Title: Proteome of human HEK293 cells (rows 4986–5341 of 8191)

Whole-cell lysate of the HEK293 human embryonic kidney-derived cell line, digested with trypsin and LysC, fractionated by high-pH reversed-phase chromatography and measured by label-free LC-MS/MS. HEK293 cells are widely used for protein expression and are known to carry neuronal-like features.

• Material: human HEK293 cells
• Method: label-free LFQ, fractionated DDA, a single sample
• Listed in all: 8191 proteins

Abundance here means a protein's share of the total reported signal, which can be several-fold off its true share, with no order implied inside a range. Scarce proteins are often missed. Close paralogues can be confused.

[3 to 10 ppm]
inorganic diphosphatase (A8K0P2); ATP-binding cassette sub-family B member 6 (ABCB6) [Q9NP58]; Active breakpoint cluster region-related protein (ABR) [Q12979]; Medium-chain acyl-CoA ligase ACSF2, mitochondrial (ACSF2) [Q96CM8]; Actin maturation protease (ACTMAP) [Q5BKX5]; Disintegrin and metalloproteinase domain-containing protein 9 (ADAM9) [Q13443]; Protein argonaute-1 (AGO1) [Q9UL18]; Protein argonaute-3 (AGO3) [Q9H9G7]; 1-acyl-sn-glycerol-3-phosphate acyltransferase gamma (AGPAT3) [Q9NRZ7]; RAC-gamma serine/threonine-protein kinase (AKT3) [Q9Y243]; Alpha-1,2-mannosyltransferase ALG9 (ALG9) [Q9H6U8]; Alpha-ketoglutarate-dependent dioxygenase alkB homolog 3 (ALKBH3) [Q96Q83]; Alpha-ketoglutarate-dependent dioxygenase alkB homolog 4 (ALKBH4) [Q9NXW9].
Angiomotin-like protein 1 (AMOTL1) [Q8IY63]; Ankyrin repeat domain-containing protein 13A (ANKRD13A) [Q8IZ07]; Ankyrin repeat domain-containing protein 27 (ANKRD27) [Q96NW4]; Ankyrin repeat domain-containing protein 50 (ANKRD50) [Q9ULJ7]; Ankyrin repeat domain-containing protein 54 (ANKRD54) [Q6NXT1]; AP-3 complex subunit mu-2 (AP3M2) [P53677]; Aprataxin (APTX) [Q7Z2E3]; Rho GTPase-activating protein 29 (ARHGAP29) [Q52LW3]; Rho guanine nucleotide exchange factor 11 (ARHGEF11) [O15085]; AT-rich interactive domain-containing protein 4A (ARID4A) [P29374]; Protein ARK2N (ARK2N) [Q96B23]; ADP-ribosylation factor-like protein 15 (ARL15) [Q9NXU5]; ADP-ribosylation factor-like protein 6 (ARL6) [Q9H0F7].
ASNSD1 [U3KQP1]; ATR-interacting protein (ATRIP) [Q8WXE1]; Cell death regulator Aven (AVEN) [Q9NQS1]; cDNA, FLJ94063, highly similar to Homo sapiens activating transcription factor 7 (ATF7), mRNA (B2R8U0); [histone H3]-trimethyl-L-lysine(4) demethylase (B4DVM9); BAG family molecular chaperone regulator 1 (BAG1) [Q99933]; HMG box transcription factor BBX (BBX) [Q8WY36]; BRD4-interacting chromatin-remodeling complex-associated protein (BICRA) [Q9NZM4]; Baculoviral IAP repeat-containing protein 5 (BIRC5) [O15392]; Biogenesis of lysosome-related organelles complex 1 subunit 1 (BLOC1S1) [P78537]; Biogenesis of lysosome-related organelles complex 1 subunit 4 (BLOC1S4) [Q9NUP1]; BLOC-1-related complex subunit 6 (BORCS6) [Q96GS4]; Bisphosphoglycerate mutase (BPGM) [P07738].
Breast cancer type 1 susceptibility protein (BRCA1) [P38398]; Breast cancer metastasis-suppressor 1-like protein (BRMS1L) [Q5PSV4]; Uncharacterized protein C1orf198 (C1orf198) [Q9H425]; Calcineurin-binding protein cabin-1 (CABIN1) [Q9Y6J0]; Calcium-binding and coiled-coil domain-containing protein 2 (CALCOCO2) [Q13137]; Caspase recruitment domain-containing protein 19 (CARD19) [Q96LW7]; Chromobox protein homolog 6 (CBX6) [O95503]; Cyclin-Y (CCNY) [Q8ND76]; Cell division cycle 7-related protein kinase (CDC7) [O00311]; Cyclin-dependent kinase 17 (CDK17) [Q00537]; Mitochondrial tRNA methylthiotransferase CDK5RAP1 (CDK5RAP1) [Q96SZ6]; Cerebellar degeneration-related protein 2 (CDR2) [Q01850]; Major centromere autoantigen B (CENPB) [P07199].
Centromere protein M (CENPM) [Q9NSP4]; Centromere protein U (CENPU) [Q71F23]; Centrosomal protein of 128 kDa (CEP128) [Q6ZU80]; Centrosomal protein of 85 kDa-like (CEP85L) [Q5SZL2]; Coiled-coil-helix-coiled-coil-helix domain-containing protein 5 (CHCHD5) [Q9BSY4]; Choline kinase alpha (CHKA) [P35790]; Charged multivesicular body protein 1b (CHMP1B) [Q7LBR1]; Cytosolic iron-sulfur assembly component 2A (CIAO2A) [Q9H5X1]; Cyclin-dependent kinase 2-interacting protein (CINP) [Q9BW66]; Dual specificity protein kinase CLK2 (CLK2) [P49760]; Bis(monoacylglycero)phosphate synthase CLN5 (CLN5) [O75503]; Ceroid-lipofuscinosis neuronal protein 6 (CLN6) [Q9NWW5]; Clusterin (CLU) [P10909].
Contactin-associated protein-like 5 (CNTNAP5) [Q8WYK1]; COMM domain-containing protein 5 (COMMD5) [Q9GZQ3]; Coronin-1A (CORO1A) [P31146]; Protein cereblon (CRBN) [Q96SW2]; Cyclic AMP-responsive element-binding protein 1 (CREB1) [P16220]; CREB-regulated transcription coactivator 2 (CRTC2) [Q53ET0]; Alpha-catulin (CTNNAL1) [Q9UBT7]; Dystroglycan 1 (DAG1) [Q14118]; DDB1- and CUL4-associated factor 6 (DCAF6) [Q58WW2]; Derlin-2 (DERL2) [Q9GZP9]; Desumoylating isopeptidase 1 (DESI1) [Q6ICB0]; Dehydrogenase/reductase SDR family member 11 (DHRS11) [Q6UWP2]; Uncharacterized protein DKFZp686M0430 (DKFZp686M0430) [Q5CZB5].
ATP synthase subunit s, mitochondrial (DMAC2L) [Q99766]; Dedicator of cytokinesis protein 10 (DOCK10) [Q96BY6]; Histone-lysine N-methyltransferase, H3 lysine-79 specific (DOT1L) [Q8TEK3]; Dipeptidyl peptidase 8 (DPP8) [Q6V1X1]; Desmocollin-1 (DSC1) [Q08554]; Dynein light chain Tctex-type 3 (DYNLT3) [P51808]; EEF1A lysine methyltransferase 4 (EEF1AKMT4/EEF1AKMT4-ECE2) [P0DPD7]; ELAV-like protein 2 (ELAVL2/ELAVL4) [Q12926]; Elongator complex protein 4 (ELP4) [Q96EB1]; ER membrane protein complex subunit 10 (EMC10) [Q5UCC4]; Cytosolic endo-beta-N-acetylglucosaminidase (ENGASE) [Q8NFI3]; Endosome-associated-trafficking regulator 1 (ENTR1) [Q96C92]; Epsin 2 (EPN2) [I3L2B2].
Ergosterol biosynthetic protein 28 homolog (ERG28) [Q9UKR5]; Endoplasmic reticulum-Golgi intermediate compartment protein 2 (ERGIC2) [Q96RQ1]; Endogenous retrovirus group K3 member 1 (ERVK3-1) [B3KNS4]; Exocyst complex component 3-like protein 4 (EXOC3L4) [Q17RC7]; Junctional adhesion molecule A (F11R) [Q9Y624]; Acyl-CoA 6-desaturase (FADS2) [O95864]; Protein NOXP20 (FAM114A1) [Q8IWE2]; Constitutive coactivator of PPAR-gamma-like protein 2 (FAM120C) [Q9NX05]; Protein FAM193A (FAM193A) [P78312]; Protein FAM210A (FAM210A) [Q96ND0]; Protein FAM83D (FAM83D) [Q9H4H8]; Protein FAM8A1 (FAM8A1) [Q9UBU6]; Phenylalanine--tRNA ligase, mitochondrial (FARS2) [O95363].
F-box/WD repeat-containing protein 11 (FBXW11) [Q9UKB1]; rRNA-processing protein FCF1 homolog (FCF1) [Q9Y324]; F-BAR and double SH3 domains protein 2 (FCHSD2) [O94868]; Peptidyl-prolyl cis-trans isomerase FKBP7 (FKBP7) [Q9Y680]; FK506-binding protein-like (FKBPL) [Q9UIM3]; Forkhead box protein K2 (FOXK2) [Q01167]; 40S small subunit processome assembly factor 1 (FSAF1) [Q8NDD1]; N-acetylgalactosamine kinase (GALK2) [Q01415]; Ganglioside-induced differentiation-associated protein 1 (GDAP1) [Q8TB36]; GDP-D-glucose phosphorylase 1 (GDPGP1) [Q6ZNW5]; FAD-linked sulfhydryl oxidase ALR (GFER) [P55789]; Glutathione hydrolase 7 (GGT7) [Q9UJ14]; GH3 domain-containing protein (GHDC) [Q8N2G8].
GRB10-interacting GYF protein 1 (GIGYF1) [O75420]; Guanine nucleotide-binding protein G(I)/G(S)/G(O) subunit gamma-7 (GNG7) [O60262]; Golgin subfamily A member 1 (GOLGA1) [Q92805]; Vesicle transport protein GOT1B (GOLT1B) [Q9Y3E0]; GPN-loop GTPase 3 (GPN3) [Q9UHW5]; GrpE protein homolog 2, mitochondrial (GRPEL2) [Q8TAA5]; Genetic suppressor element 1 (GSE1) [Q14687]; Eukaryotic peptide chain release factor GTP-binding subunit ERF3B (GSPT2) [Q8IYD1]; Glutathione S-transferase C-terminal domain-containing protein (GSTCD) [Q8NEC7]; General transcription factor IIH subunit 3 (GTF2H3) [Q13889]; General transcription factor II-I (GTF2I) [P78347]; General transcription factor 3C polypeptide 6 (GTF3C6) [Q969F1]; Haloacid dehalogenase-like hydrolase domain-containing protein 2 (HDHD2) [Q9H0R4].
E3 ISG15--protein ligase HERC5 (HERC5) [Q9UII4]; HMG domain-containing protein 4 (HMGXB4) [Q9UGU5]; Iron-sulfur cluster co-chaperone protein HscB (HSCB) [Q8IWL3]; HSPB1-associated protein 1 (HSPBAP1) [Q96EW2]; Protein-S-isoprenylcysteine O-methyltransferase (ICMT) [O60725]; Intraflagellar transport protein 122 homolog (IFT122) [Q9HBG6]; Intraflagellar transport protein 81 homolog (IFT81) [Q8WYA0]; Immunoglobulin superfamily member 8 (IGSF8) [Q969P0]; Alpha-internexin (INA) [Q16352]; Inositol polyphosphate 5-phosphatase K (INPP5K) [Q9BT40]; Integrator complex subunit 11 (INTS11) [Q5TA45]; Inositol hexakisphosphate kinase 1 (IP6K1) [Q92551]; KICSTOR complex protein ITFG2 (ITFG2) [Q969R8].
Junctophilin-1 (JPH1) [Q9HDC5]; Histone acetyltransferase KAT6B (KAT6B) [Q8WYB5]; E3 ubiquitin-protein ligase KCMF1 (KCMF1) [Q9P0J7]; Kinesin-like protein KIF13B (KIF13B) [Q9NQT8]; Kinesin-associated protein 3 (KIFAP3) [Q92845]; Histone-lysine N-methyltransferase 2B (KMT2B) [Q9UMN6]; La-related protein 1B (LARP1B) [Q659C4]; LIM domain-binding protein 1 (LDB1) [Q86U70]; Leukocyte receptor cluster member 1 (LENG1) [Q96BZ8]; DNA ligase 4 (LIG4) [P49917]; Lysosomal cobalamin transport escort protein LMBD1 (LMBRD1) [Q9NUN5]; Lysophospholipid acyltransferase 5 (LPCAT3) [Q6P1A2]; Leucine-rich repeat-containing protein 20 (LRRC20) [Q8TCA0].
Volume-regulated anion channel subunit LRRC8C (LRRC8C) [Q8TDW0]; Mitogen-activated protein kinase 9 (MAPK9) [P45984]; Microspherule protein 1 (MCRS1) [Q96EZ8]; Mediator of RNA polymerase II transcription subunit 18 (MED18) [Q9BUE0]; Mediator of RNA polymerase II transcription subunit 21 (MED21) [Q13503]; Mediator of RNA polymerase II transcription subunit 6 (MED6) [O75586]; Maternal embryonic leucine zipper kinase (MELK) [Q14680]; rRNA N(6)-adenosine-methyltransferase METTL5 (METTL5) [Q9NRN9]; E3 ubiquitin-protein ligase MGRN1 (MGRN1) [O60291]; Calcium uptake protein 2, mitochondrial (MICU2) [Q8IYU8]; Mitochondrial dynamics protein MIEF1 (MIEF1) [Q9NQG6]; MIF4G domain-containing protein (MIF4GD) [A9UHW6]; MIT domain-containing protein 1 (MITD1) [Q8WV92].
Myeloid leukemia factor 2 (MLF2) [Q15773]; Protein AF-9 (MLLT3) [P42568]; Motile sperm domain-containing protein 2 (MOSPD2) [Q8NHP6]; Mitochondrial pyruvate carrier 2 (MPC2) [O95563]; Mannose-P-dolichol utilization defect 1 protein (MPDU1) [O75352]; Large ribosomal subunit protein uL10m (MRPL10) [Q7Z7H8]; Large ribosomal subunit protein bL35m (MRPL35) [Q9NZE8]; Small ribosomal subunit protein bS21m (MRPS21) [P82921]; Myocardin-related transcription factor B (MRTFB) [Q9ULH7]; Methylsterol monooxygenase 1 (MSMO1) [Q15800]; Phosphatidylinositol-3,5-bisphosphate 3-phosphatase MTMR14 (MTMR14) [Q8NCE2]; Phosphatidylinositol-3,5-bisphosphate 3-phosphatase MTMR3 (MTMR3) [Q13615]; 5-taurinomethyluridine-[tRNA] synthase subunit MTO1, mitochondrial (MTO1) [Q9Y2Z2].
Peptide chain release factor 1-like, mitochondrial (MTRF1L) [Q9UGC7]; Multivesicular body subunit 12A (MVB12A) [Q96EY5]; Myosin light chain kinase, smooth muscle (MYLK) [Q15746]; N-alpha-acetyltransferase 38, NatC auxiliary subunit (NAA38) [Q9BRA0]; SOSS complex subunit B1 (NABP2) [Q9BQ15]; Glutamine-dependent NAD(+) synthetase (NADSYN1) [Q6IA69]; Alpha-N-acetylgalactosaminidase (NAGA) [P17050]; Neurobeachin (NBEA) [Q8NFP9]; Nuclear receptor coactivator 2 (NCOA2) [Q15596]; Nucleolus and neural progenitor protein (NEPRO) [Q6NW34]; Nuclear factor 1 A-type (NFIA) [Q12857]; Nuclear transcription factor Y subunit alpha (NFYA) [P23511]; NK-tumor recognition protein (NKTR) [P30414].
Nicotinamide/nicotinic acid mononucleotide adenylyltransferase 1 (NMNAT1) [Q9HAN9]; BOS complex subunit NOMO2 (NOMO2/NOMO3) [Q5JPE7]; NOP protein chaperone 1 (NOPCHAP1) [Q8N5I9]; Nuclear receptor subfamily 2 group C member 2 (NR2C2) [P49116]; Metalloendopeptidase OMA1, mitochondrial (OMA1) [Q96E52]; Optic atrophy 3 protein (OPA3) [Q9H6K4]; Oxysterol-binding protein-related protein 6 (OSBPL6) [Q9BZF3]; OTU domain-containing protein 3 (OTUD3) [Q5T2D3]; Polyadenylate-binding protein-interacting protein 2 (PAIP2) [Q9BPZ3]; PAB-dependent poly(A)-specific ribonuclease subunit PAN3 (PAN3) [A0A0C4DFZ9]; Poly(A) polymerase gamma (PAPOLG) [Q9BWT3]; PAX-interacting protein 1 (PAXIP1) [Q6ZW49]; Pre-B-cell leukemia transcription factor 2 (PBX2) [P40425].
Phosducin-like protein (PDCL) [Q13371]; Peptide deformylase, mitochondrial (PDF) [Q9HBH1]; [Pyruvate dehydrogenase (acetyl-transferring)] kinase isozyme 1, mitochondrial (PDK1) [Q15118]; p53 and DNA damage-regulated protein 1 (PDRG1) [Q9NUG6]; Peroxisomal biogenesis factor 3 (PEX3) [P56589]; 6-phosphofructo-2-kinase/fructose-2,6-bisphosphatase 3 (PFKFB3) [Q16875]; E3 SUMO-protein ligase PIAS1 (PIAS1) [O75925]; Inactive phospholipase C-like protein 2 (PLCL2) [Q9UPR0]; Pleckstrin homology domain-containing family G member 3 (PLEKHG3) [A1L390]; Paraneoplastic antigen Ma2 (PNMA2) [Q9UL42]; Patatin-like phospholipase domain-containing protein 2 (PNPLA2) [Q96AD5]; GDP-fucose protein O-fucosyltransferase 2 (POFUT2) [Q9Y2G5]; Protein O-glucosyltransferase 1 (POGLUT1) [Q8NBL1].
DNA-directed RNA polymerase III subunit RPC8 (POLR3H) [Q9Y535]; Protein O-mannose kinase (POMK) [Q9H5K3]; Ribonuclease P protein subunit p29 (POP4) [O95707]; POU domain, class 3, transcription factor 3 (POU3F3) [P20264]; Phosphopantothenoylcysteine decarboxylase (PPCDC) [Q96CD2]; Peptidyl-prolyl cis-trans isomerase-like 3 (PPIL3) [Q9H2H8]; Protein phosphatase 1E (PPM1E) [Q8WY54]; Apoptosis-stimulating of p53 protein 1 (PPP1R13B) [Q96KQ4]; Serine/threonine-protein phosphatase 2A catalytic subunit beta isoform (PPP2CB) [P62714]; Serine/threonine-protein phosphatase 2B catalytic subunit beta isoform (PPP3CB) [P16298]; 5'-AMP-activated protein kinase catalytic subunit alpha-2 (PRKAA2) [P54646]; PRKR-interacting protein 1 (PRKRIP1) [Q9H875]; Protein arginine N-methyltransferase 6 (PRMT6) [Q96LA8].
Protein arginine N-methyltransferase 9 (PRMT9) [Q6P2P2]; Mitochondrial ribonuclease P catalytic subunit (PRORP) [O15091]; Peripherin (PRPH) [P41219]; PH and SEC7 domain-containing protein 3 (PSD3) [Q9NYI0]; Phosphatidylserine synthase 1 (PTDSS1) [P48651]; Protein tyrosine phosphatase type IVA 1 (PTP4A1) [Q93096]; Receptor-type tyrosine-protein phosphatase alpha (PTPRA) [P18433]; Transcriptional regulator protein Pur-beta (PURB) [Q96QR8]; cDNA FLJ16146 fis, clone BRAMY2040159, highly similar to Homo sapiens MRIP-1 mRNA (Q6ZNF7); Glutaminyl-peptide cyclotransferase-like protein (QPCTL) [Q9NXS2]; Ras-related protein Rab-31 (RAB31) [Q13636]; Ras-related protein Rab-33B (RAB33B) [Q9H082]; RalA-binding protein 1 (RALBP1) [Q15311].
Ran-binding protein 17 (RANBP17) [Q9H2T7]; Ran guanine nucleotide release factor (RANGRF) [Q9HD47]; Ras-related protein Rap-2a (RAP2A) [P10114]; Ras association (RalGDS/AF-6) and pleckstrin homology domains 1 (RAPH1) [C9K0J5]; Ras association domain-containing protein 10 (RASSF10) [A6NK89]; RNA-binding protein 20 (RBM20) [Q5T481]; RNA-binding motif, single-stranded-interacting protein 1 (RBMS1) [P29558]; RING finger and CHY zinc finger domain-containing protein 1 (RCHY1) [Q96PM5]; Reticulophagy regulator 3 (RETREG3) [Q86VR2]; Man(5)GlcNAc(2)-PP-dolichol translocation protein RFT1 (RFT1) [Q96AA3]; Rho-related GTP-binding protein RhoB (RHOB) [P62745]; Zinc finger protein Rlf (RLF) [Q13129]; E3 ubiquitin-protein ligase RNF25 (RNF25) [Q96BH1].
RNA-binding region-containing protein 3 (RNPC3) [Q96LT9]; Protein XRP2 (RP2) [O75695]; Retinitis pigmentosa 9 protein (RP9) [Q8TA86]; Regulator of telomere elongation helicase 1 (RTEL1) [Q9NZ71]; Retrotransposon Gag-like protein 8C (RTL8C/RTL8A/RTL8B) [A6ZKI3]; NAD(P)H oxidoreductase RTN4IP1, mitochondrial (RTN4IP1) [Q8WWV3]; SAC3 domain-containing protein 1 (SAC3D1) [A6NKF1]; Histone deacetylase complex subunit SAP30 (SAP30) [O75446]; Sterol regulatory element-binding protein cleavage-activating protein (SCAP) [Q12770]; Sodium channel and clathrin linker 1 (SCLT1) [Q96NL6]; Protein adenylyltransferase SelO, mitochondrial (SELENOO) [Q9BVL4]; Sentrin-specific protease 6 (SENP6) [Q9GZR1]; SH3 domain-containing kinase-binding protein 1 (SH3KBP1) [Q96B97].
Serine/threonine-protein kinase SIK3 (SIK3) [M5FMX3]; Nucleotide exchange factor SIL1 (SIL1) [Q9H173]; Signal-induced proliferation-associated 1-like protein 2 (SIPA1L2) [Q9P2F8]; Histone RNA hairpin-binding protein (SLBP) [Q14493]; Solute carrier family 12 member 4 (SLC12A4) [Q9UP95]; Excitatory amino acid transporter 1 (SLC1A3) [P43003]; Long-chain fatty acid transport protein 2 (SLC27A2) [O14975]; Sodium-dependent multivitamin transporter (SLC5A6) [Q9Y289]; Cationic amino acid transporter 2 (SLC7A2) [P52569]; Synaptosomal-associated protein 47 (SNAP47) [Q5SQN1]; Sorting nexin-8 (SNX8) [Q9Y5X2]; Mitochondrial inner membrane m-AAA protease component paraplegin (SPG7) [Q9UQ90]; Syntaxin-10 (STX10) [O60499].
Syntaxin-6 (STX6) [O43752]; Transcription initiation factor TFIID subunit 1 (TAF1/TAF1L) [P21675]; TAF5-like RNA polymerase II p300/CBP-associated factor-associated factor 65 kDa subunit 5L (TAF5L) [O75529]; Tax1-binding protein 3 (TAX1BP3) [O14907]; TBC1 domain family member 10A (TBC1D10A) [Q9BXI6]; TBC1 domain family member 22A (TBC1D22A) [Q8WUA7]; TBC1 domain family member 8B (TBC1D8B) [Q0IIM8]; F-box-like/WD repeat-containing protein TBL1X (TBL1X) [O60907]; Tudor and KH domain-containing protein (TDRKH) [Q9Y2W6]; Threonine synthase-like 1 (THNSL1) [Q8IYQ7]; Treslin (TICRR) [Q7Z2Z1]; Mitochondrial import inner membrane translocase subunit Tim22 (TIMM22) [Q9Y584]; Bax inhibitor 1 (TMBIM6) [P55061].
Transmembrane protein 11, mitochondrial (TMEM11) [P17152]; Transmembrane protein 160 (TMEM160) [Q9NX00]; Transmembrane protein 50A (TMEM50A) [O95807]; TNFAIP3-interacting protein 1 (TNIP1) [Q15025]; Trinucleotide repeat-containing gene 6A protein (TNRC6A) [Q8NDV7]; Tensin-3 (TNS3) [Q68CZ2]; Trophoblast glycoprotein (TPBG) [Q13641]; E3 ubiquitin-protein ligase TRIM11 (TRIM11) [Q96F44]; tRNA (uracil-5-)-methyltransferase homolog B (TRMT2B) [Q96GJ1]; TSC22 domain family protein 2 (TSC22D2) [O75157]; tRNA-splicing endonuclease subunit Sen15 (TSEN15) [Q8WW01]; tRNA-splicing endonuclease subunit Sen54 (TSEN54) [Q7Z6J9]; Tetratricopeptide repeat protein 17 (TTC17) [Q96AE7].
Tetratricopeptide repeat protein 33 (TTC33) [Q6PID6]; Tetratricopeptide repeat protein 7B (TTC7B) [Q86TV6]; Tubulin alpha-1A chain (TUBA1A) [Q71U36]; Tuftelin (TUFT1) [Q9NNX1]; Peroxisomal leader peptide-processing protease (TYSND1) [Q2T9J0]; tRNA wybutosine-synthesizing protein 5 (TYW5) [A2RUC4]; Ubinuclein-2 (UBN2) [Q6ZU65]; Serine/threonine-protein kinase ULK1 (ULK1) [O75385]; Up-regulator of cell proliferation (URGCP) [Q8TCY9]; rRNA-processing protein UTP23 homolog (UTP23) [Q9BRU9]; von Hippel-Lindau disease tumor suppressor (VHL) [P40337]; Vacuolar protein sorting-associated protein 37A (VPS37A) [Q8NEZ2]; Vacuolar protein sorting-associated protein 37B (VPS37B) [Q9H9H4].
Vacuolar protein sorting-associated protein 8 homolog (VPS8) [Q8N3P4]; WD repeat and FYVE domain-containing protein 3 (WDFY3) [Q8IZQ1]; WD repeat-containing protein 19 (WDR19) [Q8NEZ3]; WD repeat-containing protein 35 (WDR35) [Q9P2L0]; WD repeat domain phosphoinositide-interacting protein 4 (WDR45) [Q9Y484]; WD repeat-containing protein 7 (WDR7) [Q9Y4E6]; WD and tetratricopeptide repeats protein 1 (WDTC1) [Q8N5D0]; Serine/threonine-protein kinase WNK2 (WNK2) [Q9Y3S1]; Protein YIPF3 (YIPF3) [Q9GZM5]; Protein yippee-like 5 (YPEL5) [P62699]; Transcription factor YY2 (YY2) [O15391]; Zinc finger and BTB domain-containing protein 2 (ZBTB2) [Q8N680]; Transcriptional regulator Kaiso (ZBTB33) [Q86T24].
Protein archease (ZBTB8OS) [Q8IWT0]; Zinc finger CCCH domain-containing protein 6 (ZC3H6) [P61129]; Zinc finger CCCH domain-containing protein 8 (ZC3H8) [Q8N5P1]; AN1-type zinc finger protein 6 (ZFAND6) [Q6FIF0]; Zinc finger FYVE domain-containing protein 1 (ZFYVE1) [Q9HBF4]; Zinc finger protein with KRAB and SCAN domains 1 (ZKSCAN1) [P17029]; Zinc finger matrin-type protein 2 (ZMAT2) [Q96NC0]; Zinc finger protein 281 (ZNF281) [Q9Y2X9]; Zinc finger protein 324A (ZNF324) [O75467]; Zinc finger protein 330 (ZNF330) [Q9Y3S2]; Zinc finger protein 362 (ZNF362) [Q5T0B9]; Zinc finger protein 592 (ZNF592) [Q92610]; Zinc finger protein 609 (ZNF609) [O15014].
Zinc finger protein 689 (ZNF689) [Q96CS4]; Zinc finger protein 691 (ZNF691) [Q5VV52]; Zinc finger protein 770 (ZNF770) [Q6IQ21]; Zinc finger protein 771 (ZNF771) [Q7L3S4]; Zinc finger protein 845 (ZNF845) [Q96IR2].